# Gallus gallus FOXK1 Uncharacterized protein

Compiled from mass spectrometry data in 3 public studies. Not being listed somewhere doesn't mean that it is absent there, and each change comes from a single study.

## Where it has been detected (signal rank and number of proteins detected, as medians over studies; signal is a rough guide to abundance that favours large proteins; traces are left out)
chondrogenic micromass culture — no. 2800 of 5900 (1 study)
DT40 cells — no. 3200 of 5100 (2 studies, 2200 to 4100)

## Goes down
chondrogenic micromass cultures from chicken embryonic limb bud chondroprogenitor cells; day 15 vs day 1 of chondrogenic culture: 1.8× (n=3)
chondrogenic micromass cultures from chicken embryonic limb bud chondroprogenitor cells; day 6 vs day 1 of chondrogenic culture: 1.8× (n=3)